== Antiviral innate immune response receptor RIG-I (RIGI), Sus scrofa ==

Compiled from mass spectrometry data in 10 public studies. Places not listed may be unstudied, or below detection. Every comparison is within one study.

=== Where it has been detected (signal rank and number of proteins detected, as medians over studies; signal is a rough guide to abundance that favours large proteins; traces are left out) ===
endometrium  #550 of 5100 (1 study)
jejunum (Sus scrofa domesticus with Porcine epidemic diarrhea virus)  #500 of 1300 (1 study)
jejunum  #720 of 1300 (1 study)
pituitary gland  #1700 of 6400 (1 study)
heart left ventricle  #1700 of 3500 (1 study)
lung  #2500 of 6100 (1 study)
caudate nucleus  #2500 of 5100 (1 study)
lung lower lobe  #2000 of 3200 (1 study)
anterior pituitary cells  #2900 of 6400 (1 study)
liver  #3000 of 5600 (1 study)
cerebral cortex  #3100 of 4600 (1 study)

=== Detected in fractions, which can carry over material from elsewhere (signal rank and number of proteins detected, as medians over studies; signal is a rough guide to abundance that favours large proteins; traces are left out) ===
liver, microsomes  #450 of 1600 (1 study)

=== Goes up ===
PEDV infection vs uninfected control — jejunum of 7-day-old piglets — 1.8× (n=7)
born to hyperglycemic mothers vs born to normoglycemic mothers — liver of 3-day-old wild-type piglets — 2.2× (n=9)